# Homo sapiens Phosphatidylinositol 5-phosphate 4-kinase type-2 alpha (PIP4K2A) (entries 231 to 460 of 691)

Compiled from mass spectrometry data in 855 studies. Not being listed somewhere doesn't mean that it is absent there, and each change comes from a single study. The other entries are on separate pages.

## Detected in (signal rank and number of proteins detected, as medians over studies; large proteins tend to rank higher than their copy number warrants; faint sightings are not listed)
- LPS141 cells — no. 2500 of 6600 (1 study)
- visceral adipose tissue — no. 1500 of 2500 (1 study)
- iPSC-derived cardiac cells — no. 2500 of 6800 (1 study)
- breast — no. 2500 of 6600 (2 studies, 2400 to 2500)
- coronary artery smooth muscle cells — no. 1800 of 3600 (2 studies, 1500 to 2100)
- HK-2 cells — no. 2100 of 4600 (2 studies, 1700 to 2500)
- kidney — no. 2000 of 4500 (3 studies, 1900 to 2900)
- H1299 cells — no. 2600 of 7300 (3 studies, 2100 to 4300)
- pancreatic tumor stroma — no. 1300 of 1900 (1 study)
- femoral artery — no. 1800 of 3600 (1 study)
- OCI-AML5 cells — no. 2400 of 5900 (1 study)
- CCRF-CEM cells — no. 1900 of 3600 (1 study)
- BT-549 cells — no. 2000 of 4100 (2 studies, 1800 to 2100)
- ML-2 cells — no. 2400 of 5800 (1 study)
- MCF-7 cells — no. 2400 of 6100 (16 studies, middle half 1900 to 3400)
- RKO cells — no. 2400 of 5900 (3 studies, 2200 to 4600)
- bone marrow mesenchymal stem cells — no. 2100 of 4400 (2 studies, 1100 to 3000)
- telencephalic organoids — no. 2400 of 5900 (1 study)
- HPAF-II cells — no. 2200 of 4900 (1 study)
- liver spheroids — no. 2400 of 5900 (1 study)
- glioblastoma cells — no. 2600 of 6800 (4 studies, 510 to 5000)
- Flp-In T-REx 293 cells — no. 2900 of 8300 (1 study)
- acute myeloid leukemia cells — no. 2100 of 4300 (1 study)
- iPSC-derived neurons — no. 2600 of 6800 (6 studies, 2400 to 3200)
- RCC4 cells — no. 2500 of 6300 (1 study)
- iPSC-derived neuronal cells — no. 2800 of 7600 (1 study)
- KARPAS-45 cells — no. 1900 of 3400 (1 study)
- iPSC-derived cardiomyocytes — no. 2600 of 6500 (3 studies, 2400 to 3400)
- gingival fibroblasts (Homo sapiens with Human alphaherpesvirus 1) — no. 2300 of 5200 (1 study)
- adipose-derived stem cells — no. 1800 of 3100 (1 study)
- lung tumor — no. 2400 of 5700 (4 studies, 1700 to 3400)
- luminal progenitor cells — no. 2500 of 5800 (1 study)
- aortic valve — no. 2000 of 3800 (1 study)
- uterine fluid — no. 1600 of 2400 (1 study)
- PSN1 cells — no. 3100 of 8900 (1 study)
- retinal pigment epithelium — no. 2800 of 7100 (1 study)
- cytotrophoblast progenitor cells — no. 1800 of 2900 (1 study)
- bone marrow plasma cells — no. 2500 of 5900 (1 study)
- OE33 cells — no. 2000 of 3700 (1 study)
- double-positive cells — no. 2500 of 5800 (1 study)
- myocardium — no. 2600 of 6000 (1 study)
- SGBS preadipocytes — no. 1700 of 2600 (1 study)
- NCI-H1975 cells — no. 2500 of 5500 (2 studies, 1700 to 3200)
- pancreatic cancer cells — no. 2600 of 6300 (3 studies, 1100 to 3400)
- KM12SM cells — no. 2700 of 6700 (1 study)
- MDA-MB-231 cells — no. 2500 of 5600 (23 studies, middle half 2100 to 3100)
- BT-474 cells — no. 2600 of 5800 (4 studies, 2000 to 3900)
- synovial fibroblasts — no. 2600 of 6000 (1 study)
- RPE1 cells — no. 2400 of 5100 (2 studies, 1700 to 3200)
- OCI-AML3 cells — no. 2600 of 6000 (1 study)
- ALL-SIL cells — no. 1900 of 3300 (1 study)
- HCT116 cells — no. 2600 of 6000 (23 studies, middle half 2200 to 2900)
- induced neurons — no. 3000 of 7600 (3 studies, 830 to 3300)
- MV4-11 cells — no. 2800 of 7000 (4 studies, 1900 to 4100)
- myotubes — no. 2000 of 3500 (2 studies, 1300 to 2700)
- colon submucosa/wall — no. 1900 of 3000 (1 study)
- cardiac organoids — no. 2500 of 5200 (2 studies, 2400 to 2600)
- lentoid bodies — no. 3200 of 8700 (1 study)
- valve interstitial cells — no. 3000 of 7600 (1 study)
- PEER cells — no. 2000 of 3400 (1 study)
- skeletal muscle myotubes — no. 2000 of 3400 (2 studies, 1900 to 2100)
- SIG-M5 cells — no. 2600 of 5800 (1 study)
- KGN cells — no. 2200 of 4100 (3 studies, 2100 to 2700)
- SW620 cells — no. 2800 of 6800 (3 studies, 2700 to 4500)
- iPSC-derived midbrain dopaminergic neurons — no. 2900 of 6800 (2 studies, 2600 to 3200)
- Capan-2 cells — no. 2400 of 4900 (1 study)
- peripheral blood AML blasts — no. 2600 of 5500 (1 study)
- neural progenitor cells — no. 3000 of 7300 (3 studies, 2600 to 3400)
- liver — no. 2500 of 4900 (13 studies, middle half 2200 to 2900)
- SK-MEL-147 cells — no. 3100 of 8000 (1 study)
- bone marrow mesenchymal stromal cells — no. 2500 of 4800 (2 studies, 2100 to 2800)
- Ramos cells — no. 2900 of 6600 (3 studies, 2800 to 2900)
- iPSC-derived midbrain progenitor cells — no. 2900 of 6700 (1 study)
- cardiac fibroblasts — no. 2200 of 3900 (1 study)
- MUTZ-3 cells — no. 2300 of 4200 (1 study)
- U937 cells — no. 2700 of 5800 (5 studies, 2100 to 4200)
- dermal lymphatic endothelial cells — no. 2400 of 4600 (1 study)
- colon — no. 2400 of 4400 (5 studies, 2100 to 2800)
- olfactory mucosa — no. 2100 of 3300 (1 study)
- BJ-5ta cells — no. 2900 of 6400 (1 study)
- D283 Med cells — no. 3500 of 9600 (1 study)
- colorectal adenoma — no. 2900 of 6300 (2 studies, 2200 to 3500)
- SK-N-SH cells (Homo sapiens with Severe acute respiratory syndrome coronavirus 2) — no. 2500 of 4600 (1 study)
- SKM-1 cells — no. 2800 of 6000 (1 study)
- trophoblast stem cells — no. 2600 of 5200 (2 studies, 2000 to 3200)
- iris — no. 1900 of 2800 (1 study)
- blood outgrowth endothelial cells — no. 3300 of 8300 (1 study)
- Caki-2 cells — no. 2100 of 3300 (1 study)
- HL-60 cells — no. 2700 of 5300 (3 studies, 1600 to 3200)
- bile duct — no. 2500 of 4600 (1 study)
- PANC-1 cells — no. 3200 of 7800 (3 studies, 1400 to 3700)
- RS4;11 cells — no. 2800 of 5800 (1 study)
- Caco-2 cells — no. 2400 of 4200 (1 study)
- liver endothelial cells — no. 3400 of 8400 (1 study)
- HT-1080 cells — no. 2600 of 5000 (5 studies, 1900 to 3700)
- jejunal mucosa — no. 2900 of 6400 (1 study)
- HEL cells — no. 2700 of 5500 (1 study)
- embryoid bodies — no. 3100 of 7200 (1 study)
- brain microvascular endothelial cells — no. 2700 of 5300 (3 studies, 2500 to 2900)
- PL-21 cells — no. 2800 of 5700 (1 study)
- kidney endothelial cells — no. 3400 of 8500 (1 study)
- BLM cells — no. 3200 of 7700 (1 study)
- aortic smooth muscle cells — no. 2700 of 5300 (1 study)
- U1 cells (Homo sapiens with Human immunodeficiency virus 1) — no. 3000 of 6400 (1 study)
- iPSC-derived cortical neurons — no. 2800 of 5500 (2 studies, 2400 to 3100)
- nasal mucosa — no. 2400 of 4000 (1 study)
- T47D cells — no. 2600 of 4800 (1 study)
- stem cell-derived islets — no. 2600 of 4700 (1 study)
- Caki-1 cells — no. 2200 of 3400 (1 study)
- SK-N-BE(2) cells — no. 3100 of 6800 (2 studies, 2600 to 3600)
- HEK293 cells — no. 3200 of 7100 (24 studies, middle half 2400 to 4000)
- Flp-In 293 cells — no. 3300 of 7700 (1 study)
- lung microvascular endothelial cells — no. 2600 of 4600 (1 study)
- granulosa cells — no. 2700 of 5200 (2 studies, 2700 to 2800)
- K029A cells — no. 3100 of 6600 (1 study)
- adrenal gland — no. 3000 of 6300 (3 studies, 2400 to 3200)
- endothelial colony forming cells — no. 3500 of 8300 (1 study)
- thyroid gland — no. 2400 of 4100 (2 studies, 2300 to 2600)
- kidney cortex — no. 3000 of 6200 (1 study)
- umbilical vein endothelial cells — no. 2900 of 5900 (2 studies, 2700 to 3100)
- cardiac endothelial cells — no. 3500 of 8400 (1 study)
- NB4 cells — no. 2700 of 4900 (2 studies, 2600 to 2800)
- HepG2 cells — no. 3200 of 7200 (15 studies, middle half 2100 to 4000)
- EGI-1 cells — no. 2900 of 5800 (1 study)
- right atrium — no. 2800 of 5200 (2 studies, 2200 to 3400)
- colon cancer cells — no. 3000 of 6100 (1 study)
- KM12C cells — no. 3200 of 6800 (1 study)
- adipocytes — no. 2100 of 3000 (1 study)
- esophagus — no. 2700 of 4700 (2 studies, 2000 to 3300)
- PC-3 cells — no. 3100 of 6400 (3 studies, 2600 to 3600)
- dermal microvascular endothelial cells — no. 3200 of 6700 (2 studies, 1800 to 4600)
- Caco-2 cells (Homo sapiens with Severe acute respiratory syndrome coronavirus 2) — no. 2800 of 5200 (1 study)
- placenta barrier model — no. 3300 of 7000 (1 study)
- HEK293 Flp-In cells — no. 3600 of 8400 (1 study)
- U-87 MG cells — no. 2800 of 5200 (4 studies, 580 to 3900)
- lung endothelial cells — no. 3600 of 8500 (1 study)
- bone marrow stromal stem cells — no. 2400 of 3700 (1 study)
- placental villi — no. 2200 of 3200 (1 study)
- JeKo-1 cells — no. 2900 of 5500 (1 study)
- AMO-1 cells — no. 2900 of 5300 (1 study)
- honeycomb cyst airway — no. 2300 of 3500 (1 study)
- SaOS-2 cells — no. 2900 of 5400 (2 studies, 1900 to 3900)
- jejunal enterocytes — no. 3100 of 6200 (1 study)
- MM6 cells — no. 3000 of 5900 (1 study)
- hTERT RPE-1 cells — no. 3500 of 7800 (2 studies, 2800 to 4200)
- coronary artery endothelial cells — no. 2500 of 3900 (2 studies, 2100 to 2900)
- MelJuSo cells — no. 3300 of 6700 (1 study)
- iPSC-derived retinal pigment epithelium — no. 3500 of 7600 (1 study)
- dental pulp stem cells — no. 2600 of 4400 (1 study)
- A549 cells (Homo sapiens with Influenza A virus) — no. 3800 of 8800 (2 studies, 3600 to 3900)
- endothelial cells — no. 2600 of 4300 (1 study)
- A-498 cells — no. 2900 of 5300 (2 studies, 2200 to 3700)
- cortical organoids — no. 3000 of 5400 (2 studies, 2700 to 3300)
- OECM-1 cells — no. 3300 of 6700 (1 study)
- fibroblasts — no. 3300 of 6800 (5 studies, 1800 to 4800)
- kidney organoids — no. 2600 of 4200 (1 study)
- induced pluripotent stem cells — no. 3600 of 7800 (12 studies, middle half 2800 to 4400)
- colon mucosa — no. 2900 of 4900 (1 study)
- Mono-Mac-6 cells — no. 3200 of 6000 (1 study)
- hepatic stellate cells — no. 3300 of 6400 (1 study)
- Hs 578T cells — no. 3100 of 5600 (2 studies, 2500 to 3700)
- pheochromocytoma cells — no. 2500 of 3600 (1 study)
- brain endothelial cells — no. 3800 of 8500 (1 study)
- BE(2)-C cells — no. 3600 of 7400 (1 study)
- DAOY cells — no. 3200 of 5900 (2 studies, 3100 to 3300)
- AsPC-1 cells — no. 3000 of 5300 (2 studies, 2100 to 4000)
- LM2 cells — no. 3600 of 7400 (1 study)
- SUM159PT cells — no. 3200 of 6000 (2 studies, 3200 to 3300)
- osteosarcoma cells — no. 3500 of 7100 (1 study)
- SK-N-BE(2)-C cells — no. 2900 of 4700 (1 study)
- colorectal tumor — no. 3300 of 6100 (3 studies, 2500 to 3500)
- cerebral organoids — no. 3600 of 7200 (4 studies, 3100 to 5400)
- trophectoderm-like cells — no. 3900 of 8600 (1 study)
- iPSC-derived astrocytes — no. 3500 of 6800 (2 studies, 2800 to 4200)
- HFF-1 cells — no. 3600 of 7200 (2 studies, 3400 to 3800)
- UM-UC-3 cells — no. 3000 of 5200 (1 study)
- HFFF-TERT fibroblasts — no. 3400 of 6400 (2 studies)
- induced hepatocytes — no. 3300 of 5900 (1 study)
- SH-SY5Y cells — no. 3900 of 8400 (9 studies, middle half 3200 to 5000)
- DLD-1 cells — no. 4100 of 9300 (2 studies, 4000 to 4300)
- OVCAR-8 cells — no. 3300 of 6000 (1 study)
- GAMG cells — no. 3600 of 7000 (2 studies, 2200 to 5000)
- A549 cells — no. 3700 of 7400 (16 studies, middle half 2900 to 4500)
- pancreas — no. 3400 of 6200 (1 study)
- IMR-90 cells — no. 3700 of 7500 (1 study)
- heart — no. 2800 of 4200 (1 study)
- 2-cell embryo — no. 3400 of 6100 (1 study)
- NCI-H2030 cells — no. 3300 of 5600 (2 studies, 3100 to 3400)
- MD55A3 cells — no. 3800 of 7700 (1 study)
- T-REx-293 cells — no. 3700 of 7100 (2 studies, 3100 to 4200)
- KM12 cells — no. 3600 of 6700 (1 study)
- HPNE cells — no. 3100 of 4900 (1 study)
- 1321N1 cells — no. 4600 of 11000 (1 study)
- HFFF-TERT fibroblasts (Homo sapiens with Vaccinia virus) — no. 3600 of 6500 (2 studies, 3500 to 3600)
- H9 embryonic stem cells — no. 3000 of 4600 (1 study)
- craniopharyngioma — no. 3200 of 5300 (1 study)
- 1BR3-hTERT cells — no. 3800 of 7400 (1 study)
- HEK293T cells — no. 3500 of 6400 (23 studies, middle half 2300 to 3900)
- ovarian tumor — no. 3800 of 7300 (3 studies, 2400 to 4000)
- Huh7 cells — no. 4000 of 8200 (5 studies, 3100 to 5700)
- iPS cells — no. 3800 of 7100 (2 studies, 2800 to 4700)
- HFFF-TERT fibroblasts (Homo sapiens with Human betaherpesvirus 5) — no. 3900 of 7800 (1 study)
- H4 cells — no. 3200 of 5100 (1 study)
- iPSC-derived neural cells — no. 4100 of 8300 (1 study)
- BT40 cells — no. 3000 of 4600 (1 study)
- aortic endothelial cells — no. 4200 of 8600 (1 study)
- SNU-C5 cells (Homo sapiens with Escherichia coli) — no. 4300 of 9100 (1 study)
- SW1463 cells — no. 4200 of 8600 (1 study)
- Calu-3 cells (Homo sapiens with Severe acute respiratory syndrome coronavirus 2) — no. 4000 of 7500 (2 studies, 3800 to 4100)
- SW480 cells — no. 3700 of 6700 (6 studies, 2800 to 4400)
- tumor — no. 3600 of 6200 (1 study)
- LNCaP cells — no. 4000 of 7600 (2 studies, 3900 to 4000)
- HUVEC — no. 4200 of 8500 (3 studies, 3800 to 5300)
- left atrium — no. 3400 of 5300 (1 study)
- SNU-C5 cells — no. 4200 of 8000 (1 study)
- JJN-3 cells — no. 4300 of 8400 (1 study)
- RC-K8 cells — no. 4100 of 7800 (1 study)
- THP-1 macrophages (Homo sapiens with Vaccinia virus) — no. 4000 of 7200 (1 study)
- KURAMOCHI cells — no. 3300 of 5100 (1 study)
- WM239A cells — no. 4000 of 7200 (1 study)
- PLB-985 cells — no. 3600 of 5900 (1 study)
- liver sinusoidal endothelial cells — no. 3900 of 6800 (1 study)
- NB1 cells — no. 4300 of 8300 (2 studies, 4000 to 4600)
- HT-29 cells — no. 4100 of 7500 (3 studies, 3100 to 6400)
- A549-ACE2 cells (Homo sapiens with Severe acute respiratory syndrome coronavirus 2) — no. 3600 of 5700 (2 studies, 3500 to 3700)
- SK-OV-3 cells — no. 3300 of 4900 (2 studies)
- sperm — no. 3400 of 5000 (3 studies, 3200 to 4700)
- kidney tubulointerstitium — no. 3900 of 6800 (1 study)
- low-grade serous ovarian carcinoma cell lines — no. 3500 of 5500 (1 study)
- A431 cells — no. 4300 of 7900 (1 study)